PA4021 (Probable transcriptional regulator), Pseudomonas aeruginosa

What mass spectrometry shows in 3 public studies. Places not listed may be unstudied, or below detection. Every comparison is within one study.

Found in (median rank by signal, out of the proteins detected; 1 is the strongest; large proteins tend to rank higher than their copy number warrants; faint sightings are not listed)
• cultured cells [#2200 of 3300 (1 study)]
• cultured cells (Pseudomonas aeruginosa with Pseudomonas phage phiKZ) [#2300 of 3300 (1 study)]
• cultured cells (Pseudomonas aeruginosa with Pseudomonas phage WCHPA-P1) [#2300 of 3400 (1 study)]

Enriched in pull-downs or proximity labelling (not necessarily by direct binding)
• heme probe IW28 vs DMSO [probe-labelled, biotin-enriched proteins from Pseudomonas aeruginosa PAO1 cells]: 2x (n=4)